== Protein composition of human synovial fluid from revision arthroplasty (1 to 155 of 310) ==

Synovial fluid was collected during surgery, after the joint capsule was opened, from patients having a failed joint implant replaced. Some implants had loosened because of a periprosthetic infection and others without infection; both groups are combined here. Synovial fluid is largely an ultrafiltrate of blood plasma, with added proteins from the synovial membrane and cartilage.

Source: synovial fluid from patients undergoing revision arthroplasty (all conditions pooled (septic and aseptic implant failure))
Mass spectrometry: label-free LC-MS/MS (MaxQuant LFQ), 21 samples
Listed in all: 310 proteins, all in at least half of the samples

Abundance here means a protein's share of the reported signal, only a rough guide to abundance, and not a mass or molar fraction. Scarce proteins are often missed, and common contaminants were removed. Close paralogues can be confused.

{"rank": 1, "gene_name": "ALB", "protein": "Albumin", "amount (%)": 14, "seen_in": "21/21"}
{"rank": 2, "gene_name": "IGHG1", "protein": "Immunoglobulin heavy constant gamma 1", "amount (%)": 8.3, "seen_in": "21/21"}
{"rank": 3, "gene_name": "IGKC", "protein": "Immunoglobulin kappa constant", "amount (%)": 5, "seen_in": "21/21"}
{"rank": 4, "gene_name": "TF", "protein": "Serotransferrin", "amount (%)": 4.9, "seen_in": "21/21"}
{"rank": 5, "gene_name": "IGHG2", "protein": "Immunoglobulin heavy constant gamma 2", "amount (%)": 4.7, "seen_in": "21/21"}
{"rank": 6, "gene_name": "IGHA1", "protein": "Immunoglobulin heavy constant alpha 1", "amount (%)": 2.9, "seen_in": "21/21"}
{"rank": 7, "gene_name": "HBB", "protein": "Hemoglobin subunit beta", "amount (%)": 2.8, "seen_in": "21/21"}
{"rank": 8, "gene_name": "HP", "protein": "Haptoglobin", "amount (%)": 2.4, "seen_in": "21/21"}
{"rank": 9, "gene_name": "C3", "protein": "Complement C3", "amount (%)": 2.4, "seen_in": "21/21"}
{"rank": 10, "gene_name": "A2M", "protein": "Alpha-2-macroglobulin", "amount (%)": 2.3, "seen_in": "21/21"}
{"rank": 11, "gene_name": "SERPINA1", "protein": "Alpha-1-antitrypsin", "amount (%)": 2.2, "seen_in": "21/21"}
{"rank": 12, "gene_name": "APOA1", "protein": "Apolipoprotein A-I", "amount (%)": 2, "seen_in": "21/21"}
{"rank": 13, "gene_name": "IGLL5/IGLC1", "protein": "Immunoglobulin lambda-like polypeptide 5", "amount (%)": 2, "seen_in": "21/21"}
{"rank": 14, "gene_name": "FGG", "protein": "Fibrinogen gamma chain", "amount (%)": 1.8, "seen_in": "21/21"}
{"rank": 15, "gene_name": "HBA1", "protein": "Hemoglobin subunit alpha", "amount (%)": 1.6, "seen_in": "21/21"}
{"rank": 16, "gene_name": "AHSG", "protein": "Alpha-2-HS-glycoprotein", "amount (%)": 1.6, "seen_in": "21/21"}
{"rank": 17, "gene_name": "IGLC2/IGLC3/IGLC6", "protein": "Immunoglobulin lambda constant 2", "amount (%)": 1.6, "seen_in": "21/21"}
{"rank": 18, "gene_name": "FGA", "protein": "Fibrinogen alpha chain", "amount (%)": 1.5, "seen_in": "21/21"}
{"rank": 19, "gene_name": "IGHG4", "protein": "Immunoglobulin heavy constant gamma 4", "amount (%)": 1.4, "seen_in": "21/21"}
{"rank": 20, "gene_name": "HPX", "protein": "Hemopexin", "amount (%)": 1.3, "seen_in": "21/21"}
{"rank": 21, "gene_name": "A1BG", "protein": "Alpha-1B-glycoprotein", "amount (%)": 1.2, "seen_in": "21/21"}
{"rank": 22, "gene_name": "SERPINA3", "protein": "Alpha-1-antichymotrypsin", "amount (%)": 1.2, "seen_in": "21/21"}
{"rank": 23, "gene_name": "IGKV3-20", "protein": "Immunoglobulin kappa variable 3-20", "amount (%)": 1.1, "seen_in": "20/21"}
{"rank": 24, "gene_name": "IGHM", "protein": "Immunoglobulin heavy constant mu", "amount (%)": 1, "seen_in": "21/21"}
{"rank": 25, "gene_name": "FGB", "protein": "Fibrinogen beta chain", "amount (%)": 1, "seen_in": "21/21"}
{"rank": 26, "gene_name": "IGKV2D-29", "protein": "Immunoglobulin kappa variable 2D-29", "amount (%)": 0.96, "seen_in": "21/21"}
{"rank": 27, "gene_name": "IGKV3D-11/IGKV3-11", "protein": "Immunoglobulin kappa variable 3D-11", "amount (%)": 0.86, "seen_in": "19/21"}
{"rank": 28, "gene_name": "IGHG3", "protein": "Immunoglobulin heavy constant gamma 3", "amount (%)": 0.81, "seen_in": "21/21"}
{"rank": 29, "gene_name": "C4A", "protein": "Complement C4-A", "amount (%)": 0.81, "seen_in": "21/21"}
{"rank": 30, "gene_name": "KNG1", "protein": "Kininogen-1", "amount (%)": 0.78, "seen_in": "21/21"}
{"rank": 31, "gene_name": "CLU", "protein": "Clusterin", "amount (%)": 0.73, "seen_in": "21/21"}
{"rank": 32, "gene_name": "CFB", "protein": "Complement factor B", "amount (%)": 0.7, "seen_in": "21/21"}
{"rank": 33, "gene_name": "SERPINC1", "protein": "Antithrombin-III", "amount (%)": 0.68, "seen_in": "21/21"}
{"rank": 34, "gene_name": "FN1", "protein": "Fibronectin", "amount (%)": 0.64, "seen_in": "21/21"}
{"rank": 35, "gene_name": "C5", "protein": "Complement C5", "amount (%)": 0.58, "seen_in": "21/21"}
{"rank": 36, "gene_name": "ITIH2", "protein": "Inter-alpha-trypsin inhibitor heavy chain H2", "amount (%)": 0.55, "seen_in": "21/21"}
{"rank": 37, "gene_name": "APOB", "protein": "Apolipoprotein B-100", "amount (%)": 0.52, "seen_in": "21/21"}
{"rank": 38, "gene_name": "CP", "protein": "Ceruloplasmin", "amount (%)": 0.52, "seen_in": "21/21"}
{"rank": 39, "gene_name": "IGKV3-15/IGKV3D-7", "protein": "Immunoglobulin kappa variable 3-15", "amount (%)": 0.52, "seen_in": "19/21"}
{"rank": 40, "gene_name": "VTN", "protein": "Vitronectin", "amount (%)": 0.47, "seen_in": "21/21"}
{"rank": 41, "gene_name": "ACTB", "protein": "Actin, cytoplasmic 1", "amount (%)": 0.46, "seen_in": "21/21"}
{"rank": 42, "gene_name": "ITIH4", "protein": "Inter-alpha-trypsin inhibitor heavy chain H4", "amount (%)": 0.45, "seen_in": "21/21"}
{"rank": 43, "gene_name": "PLG", "protein": "Plasminogen", "amount (%)": 0.44, "seen_in": "21/21"}
{"rank": 44, "gene_name": "IGKV4-1", "protein": "Immunoglobulin kappa variable 4-1", "amount (%)": 0.44, "seen_in": "21/21"}
{"rank": 45, "gene_name": "TTR", "protein": "Transthyretin", "amount (%)": 0.41, "seen_in": "21/21"}
{"rank": 46, "gene_name": "GSN", "protein": "Gelsolin", "amount (%)": 0.39, "seen_in": "21/21"}
{"rank": 47, "gene_name": "SERPING1", "protein": "Plasma protease C1 inhibitor", "amount (%)": 0.39, "seen_in": "21/21"}
{"rank": 48, "gene_name": "CFH", "protein": "Complement factor H", "amount (%)": 0.38, "seen_in": "21/21"}
{"rank": 49, "gene_name": "GC", "protein": "Vitamin D-binding protein", "amount (%)": 0.37, "seen_in": "21/21"}
{"rank": 50, "gene_name": "C4B", "protein": "Complement C4-B", "amount (%)": 0.34, "seen_in": "21/21"}
{"rank": 51, "gene_name": "IGKV1-5", "protein": "Immunoglobulin kappa variable 1-5", "amount (%)": 0.33, "seen_in": "19/21"}
{"rank": 52, "gene_name": "IGHV3-15", "protein": "Immunoglobulin heavy variable 3-15", "amount (%)": 0.33, "seen_in": "17/21"}
{"rank": 53, "gene_name": "APOH", "protein": "Beta-2-glycoprotein 1", "amount (%)": 0.32, "seen_in": "21/21"}
{"rank": 54, "gene_name": "IGHV4-38-2", "protein": "Immunoglobulin heavy variable 4-38-2", "amount (%)": 0.32, "seen_in": "15/21"}
{"rank": 55, "gene_name": "IGHV3-30-5/IGHV3-30", "protein": "Immunoglobulin heavy variable 3-30-5", "amount (%)": 0.32, "seen_in": "20/21"}
{"rank": 56, "gene_name": "ITIH1", "protein": "Inter-alpha-trypsin inhibitor heavy chain H1", "amount (%)": 0.3, "seen_in": "21/21"}
{"rank": 57, "gene_name": "ORM1", "protein": "Alpha-1-acid glycoprotein 1", "amount (%)": 0.25, "seen_in": "21/21"}
{"rank": 58, "gene_name": "C4BPA", "protein": "C4b-binding protein alpha chain", "amount (%)": 0.24, "seen_in": "21/21"}
{"rank": 59, "gene_name": "IGKV2-24/IGKV2D-24", "protein": "Immunoglobulin kappa variable 2-24", "amount (%)": 0.23, "seen_in": "15/21"}
{"rank": 60, "gene_name": "IGHV3-7/IGHV3-21/IGHV3-48/…", "protein": "Immunoglobulin heavy variable 3-7", "amount (%)": 0.23, "seen_in": "21/21"}
{"rank": 61, "gene_name": "IGHV3-74/IGHV3-66/IGHV3-53", "protein": "Immunoglobulin heavy variable 3-74", "amount (%)": 0.22, "seen_in": "13/21"}
{"rank": 62, "gene_name": "HRG", "protein": "Histidine-rich glycoprotein", "amount (%)": 0.22, "seen_in": "21/21"}
{"rank": 63, "gene_name": "ACTA1", "protein": "Actin, alpha skeletal muscle", "amount (%)": 0.19, "seen_in": "20/21"}
{"rank": 64, "gene_name": "F2", "protein": "Prothrombin", "amount (%)": 0.19, "seen_in": "21/21"}
{"rank": 65, "gene_name": "AMBP", "protein": "Protein AMBP", "amount (%)": 0.18, "seen_in": "21/21"}
{"rank": 66, "gene_name": "APOE", "protein": "Apolipoprotein E", "amount (%)": 0.17, "seen_in": "21/21"}
{"rank": 67, "gene_name": "PON1", "protein": "Serum paraoxonase/arylesterase 1", "amount (%)": 0.17, "seen_in": "21/21"}
{"rank": 68, "gene_name": "IGHV6-1", "protein": "Immunoglobulin heavy variable 6-1", "amount (%)": 0.17, "seen_in": "19/21"}
{"rank": 69, "gene_name": "C7", "protein": "Complement component C7", "amount (%)": 0.16, "seen_in": "20/21"}
{"rank": 70, "gene_name": "C9", "protein": "Complement component C9", "amount (%)": 0.16, "seen_in": "21/21"}
{"rank": 71, "gene_name": "PRG4", "protein": "Proteoglycan 4", "amount (%)": 0.16, "seen_in": "21/21"}
{"rank": 72, "gene_name": "C1QC", "protein": "Complement C1q subcomponent subunit C", "amount (%)": 0.15, "seen_in": "21/21"}
{"rank": 73, "gene_name": "SERPIND1", "protein": "Heparin cofactor 2", "amount (%)": 0.15, "seen_in": "21/21"}
{"rank": 74, "gene_name": "AZGP1", "protein": "Zinc-alpha-2-glycoprotein", "amount (%)": 0.15, "seen_in": "21/21"}
{"rank": 75, "gene_name": "IGLV3-21", "protein": "Immunoglobulin lambda variable 3-21", "amount (%)": 0.14, "seen_in": "21/21"}
{"rank": 76, "gene_name": "SERPINF1", "protein": "Pigment epithelium-derived factor", "amount (%)": 0.14, "seen_in": "21/21"}
{"rank": 77, "gene_name": "AGT", "protein": "Angiotensinogen", "amount (%)": 0.14, "seen_in": "21/21"}
{"rank": 78, "gene_name": "IGLV1-47/IGLV1-44", "protein": "Immunoglobulin lambda variable 1-47", "amount (%)": 0.14, "seen_in": "17/21"}
{"rank": 79, "gene_name": "APOD", "protein": "Apolipoprotein D", "amount (%)": 0.14, "seen_in": "21/21"}
{"rank": 80, "gene_name": "SERPINF2", "protein": "Alpha-2-antiplasmin", "amount (%)": 0.14, "seen_in": "21/21"}
{"rank": 81, "gene_name": "C2", "protein": "Complement C2", "amount (%)": 0.14, "seen_in": "21/21"}
{"rank": 82, "gene_name": "CFI", "protein": "Complement factor I", "amount (%)": 0.14, "seen_in": "21/21"}
{"rank": 83, "gene_name": "GAPDH", "protein": "Glyceraldehyde-3-phosphate dehydrogenase", "amount (%)": 0.13, "seen_in": "21/21"}
{"rank": 84, "gene_name": "APCS", "protein": "Serum amyloid P-component", "amount (%)": 0.13, "seen_in": "21/21"}
{"rank": 85, "gene_name": "IGHV5-51", "protein": "Immunoglobulin heavy variable 5-51", "amount (%)": 0.13, "seen_in": "21/21"}
{"rank": 86, "gene_name": "CA1", "protein": "Carbonic anhydrase 1", "amount (%)": 0.12, "seen_in": "20/21"}
{"rank": 87, "gene_name": "C1QB", "protein": "Complement C1q subcomponent subunit B", "amount (%)": 0.12, "seen_in": "21/21"}
{"rank": 88, "gene_name": "SAA4", "protein": "Serum amyloid A-4 protein", "amount (%)": 0.12, "seen_in": "20/21"}
{"rank": 89, "gene_name": "COL1A1", "protein": "Collagen alpha-1(I) chain", "amount (%)": 0.12, "seen_in": "21/21"}
{"rank": 90, "gene_name": "SERPINA6", "protein": "Corticosteroid-binding globulin", "amount (%)": 0.12, "seen_in": "21/21"}
{"rank": 91, "gene_name": "HBD", "protein": "Hemoglobin subunit delta", "amount (%)": 0.11, "seen_in": "20/21"}
{"rank": 92, "gene_name": "POSTN", "protein": "Periostin", "amount (%)": 0.11, "seen_in": "21/21"}
{"rank": 93, "gene_name": "C1QA", "protein": "Complement C1q subcomponent subunit A", "amount (%)": 0.11, "seen_in": "21/21"}
{"rank": 94, "gene_name": "APOA2", "protein": "Apolipoprotein A-II", "amount (%)": 0.11, "seen_in": "21/21"}
{"rank": 95, "gene_name": "RBP4", "protein": "Retinol-binding protein 4", "amount (%)": 0.1, "seen_in": "21/21"}
{"rank": 96, "gene_name": "PROS1", "protein": "Vitamin K-dependent protein S", "amount (%)": 0.097, "seen_in": "21/21"}
{"rank": 97, "gene_name": "PGLYRP2", "protein": "N-acetylmuramoyl-L-alanine amidase", "amount (%)": 0.097, "seen_in": "21/21"}
{"rank": 98, "gene_name": "C8G", "protein": "Complement component C8 gamma chain", "amount (%)": 0.092, "seen_in": "20/21"}
{"rank": 99, "gene_name": "C1S", "protein": "Complement C1s subcomponent", "amount (%)": 0.087, "seen_in": "21/21"}
{"rank": 100, "gene_name": "C8A", "protein": "Complement component C8 alpha chain", "amount (%)": 0.086, "seen_in": "21/21"}
{"rank": 101, "gene_name": "PZP", "protein": "Pregnancy zone protein", "amount (%)": 0.084, "seen_in": "20/21"}
{"rank": 102, "gene_name": "COL1A2", "protein": "Collagen alpha-2(I) chain", "amount (%)": 0.083, "seen_in": "21/21"}
{"rank": 103, "gene_name": "C6", "protein": "Complement component C6", "amount (%)": 0.08, "seen_in": "21/21"}
{"rank": 104, "gene_name": "IGKV1-8/IGKV1-9", "protein": "Immunoglobulin kappa variable 1-8", "amount (%)": 0.078, "seen_in": "21/21"}
{"rank": 105, "gene_name": "ITIH3", "protein": "Inter-alpha-trypsin inhibitor heavy chain H3", "amount (%)": 0.077, "seen_in": "21/21"}
{"rank": 106, "gene_name": "COL6A3", "protein": "Collagen alpha-3(VI) chain", "amount (%)": 0.074, "seen_in": "21/21"}
{"rank": 107, "gene_name": "HPR", "protein": "Haptoglobin-related protein", "amount (%)": 0.072, "seen_in": "21/21"}
{"rank": 108, "gene_name": "PRDX2", "protein": "Peroxiredoxin-2", "amount (%)": 0.072, "seen_in": "21/21"}
{"rank": 109, "gene_name": "IGKV1-17", "protein": "Immunoglobulin kappa variable 1-17", "amount (%)": 0.067, "seen_in": "20/21"}
{"rank": 110, "gene_name": "TGFBI", "protein": "Transforming growth factor-beta-induced protein ig-h3", "amount (%)": 0.066, "seen_in": "21/21"}
{"rank": 111, "gene_name": "C8B", "protein": "Complement component C8 beta chain", "amount (%)": 0.066, "seen_in": "21/21"}
{"rank": 112, "gene_name": "APOL1", "protein": "Apolipoprotein L1", "amount (%)": 0.066, "seen_in": "21/21"}
{"rank": 113, "gene_name": "ENO1", "protein": "Alpha-enolase", "amount (%)": 0.066, "seen_in": "21/21"}
{"rank": 114, "gene_name": "ORM2", "protein": "Alpha-1-acid glycoprotein 2", "amount (%)": 0.065, "seen_in": "21/21"}
{"rank": 115, "gene_name": "CPN2", "protein": "Carboxypeptidase N subunit 2", "amount (%)": 0.06, "seen_in": "21/21"}
{"rank": 116, "gene_name": "LUM", "protein": "Lumican", "amount (%)": 0.058, "seen_in": "21/21"}
{"rank": 117, "gene_name": "SERPINA7", "protein": "Thyroxine-binding globulin", "amount (%)": 0.057, "seen_in": "21/21"}
{"rank": 118, "gene_name": "COL3A1", "protein": "Collagen alpha-1(III) chain", "amount (%)": 0.054, "seen_in": "20/21"}
{"rank": 119, "gene_name": "IGLV3-27/IGLV3-25", "protein": "Immunoglobulin lambda variable 3-27", "amount (%)": 0.054, "seen_in": "21/21"}
{"rank": 120, "gene_name": "ALDOA", "protein": "Fructose-bisphosphate aldolase A", "amount (%)": 0.053, "seen_in": "20/21"}
{"rank": 121, "gene_name": "SERPINA4", "protein": "Kallistatin", "amount (%)": 0.053, "seen_in": "20/21"}
{"rank": 122, "gene_name": "C1R", "protein": "Complement C1r subcomponent", "amount (%)": 0.052, "seen_in": "21/21"}
{"rank": 123, "gene_name": "PKM", "protein": "Pyruvate kinase PKM", "amount (%)": 0.052, "seen_in": "20/21"}
{"rank": 124, "gene_name": "KLKB1", "protein": "Plasma kallikrein", "amount (%)": 0.05, "seen_in": "21/21"}
{"rank": 125, "gene_name": "CFHR1", "protein": "Complement factor H-related protein 1", "amount (%)": 0.049, "seen_in": "11/21"}
{"rank": 126, "gene_name": "CAT", "protein": "Catalase", "amount (%)": 0.047, "seen_in": "21/21"}
{"rank": 127, "gene_name": "IGLV7-46/IGLV7-43", "protein": "Immunoglobulin lambda variable 7-46", "amount (%)": 0.045, "seen_in": "13/21"}
{"rank": 128, "gene_name": "LBP", "protein": "Lipopolysaccharide-binding protein", "amount (%)": 0.044, "seen_in": "21/21"}
{"rank": 129, "gene_name": "COMP", "protein": "Cartilage oligomeric matrix protein", "amount (%)": 0.043, "seen_in": "20/21"}
{"rank": 130, "gene_name": "PFN1", "protein": "Profilin-1", "amount (%)": 0.042, "seen_in": "20/21"}
{"rank": 131, "gene_name": "HABP2", "protein": "Factor VII-activating protease", "amount (%)": 0.041, "seen_in": "15/21"}
{"rank": 132, "gene_name": "CRTAC1", "protein": "Cartilage acidic protein 1", "amount (%)": 0.04, "seen_in": "19/21"}
{"rank": 133, "gene_name": "TUBA1B/TUBA1C/TUBA4A", "protein": "Tubulin alpha-1B chain", "amount (%)": 0.04, "seen_in": "21/21"}
{"rank": 134, "gene_name": "LDHA", "protein": "L-lactate dehydrogenase A chain", "amount (%)": 0.039, "seen_in": "21/21"}
{"rank": 135, "gene_name": "C4BPB", "protein": "C4b-binding protein beta chain", "amount (%)": 0.039, "seen_in": "16/21"}
{"rank": 136, "gene_name": "ATRN", "protein": "Attractin", "amount (%)": 0.038, "seen_in": "21/21"}
{"rank": 137, "gene_name": "PCOLCE", "protein": "Procollagen C-endopeptidase enhancer 1", "amount (%)": 0.038, "seen_in": "19/21"}
{"rank": 138, "gene_name": "TPI1", "protein": "Triosephosphate isomerase", "amount (%)": 0.038, "seen_in": "20/21"}
{"rank": 139, "gene_name": "F12", "protein": "Coagulation factor XII", "amount (%)": 0.035, "seen_in": "21/21"}
{"rank": 140, "gene_name": "EEF1A1P5/EEF1A1", "protein": "Putative elongation factor 1-alpha-like 3", "amount (%)": 0.033, "seen_in": "20/21"}
{"rank": 141, "gene_name": "APOC1", "protein": "Apolipoprotein C-I", "amount (%)": 0.033, "seen_in": "18/21"}
{"rank": 142, "gene_name": "H2AC14/H2AC12/H2AJ/…", "protein": "Histone H2A type 1-J", "amount (%)": 0.033, "seen_in": "13/21"}
{"rank": 143, "gene_name": "PLTP", "protein": "Phospholipid transfer protein", "amount (%)": 0.033, "seen_in": "21/21"}
{"rank": 144, "gene_name": "GPX3", "protein": "Glutathione peroxidase 3", "amount (%)": 0.032, "seen_in": "20/21"}
{"rank": 145, "gene_name": "CRP", "protein": "C-reactive protein", "amount (%)": 0.031, "seen_in": "16/21"}
{"rank": 146, "gene_name": "PGAM1", "protein": "Phosphoglycerate mutase 1", "amount (%)": 0.03, "seen_in": "17/21"}
{"rank": 147, "gene_name": "APOM", "protein": "Apolipoprotein M", "amount (%)": 0.03, "seen_in": "21/21"}
{"rank": 148, "gene_name": "IGHV3-49", "protein": "Immunoglobulin heavy variable 3-49", "amount (%)": 0.029, "seen_in": "21/21"}
{"rank": 149, "gene_name": "FCN3", "protein": "Ficolin-3", "amount (%)": 0.029, "seen_in": "20/21"}
{"rank": 150, "gene_name": "CPN1", "protein": "Carboxypeptidase N catalytic chain", "amount (%)": 0.028, "seen_in": "20/21"}
{"rank": 151, "gene_name": "SERPINA10", "protein": "Protein Z-dependent protease inhibitor", "amount (%)": 0.028, "seen_in": "21/21"}
{"rank": 152, "gene_name": "IGHD", "protein": "Immunoglobulin heavy constant delta", "amount (%)": 0.028, "seen_in": "16/21"}
{"rank": 153, "gene_name": "TUBB4B", "protein": "Tubulin beta-4B chain", "amount (%)": 0.028, "seen_in": "21/21"}
{"rank": 154, "gene_name": "CFL1", "protein": "Cofilin-1", "amount (%)": 0.027, "seen_in": "20/21"}
{"rank": 155, "gene_name": "PPIA", "protein": "Peptidyl-prolyl cis-trans isomerase A", "amount (%)": 0.027, "seen_in": "20/21"}

Values are each protein's share of the summed protein intensity, not absolute amounts. Albumin, immunoglobulins, transferrin, complement components and fibrinogen chains head the list, so the profile resembles plasma. Hemoglobin chains rank high, which points to blood mixing into fluid collected during surgery. Matrix proteins such as type I collagen and decorin, and intracellular proteins such as actin and peroxiredoxin-2, are detected at much lower levels.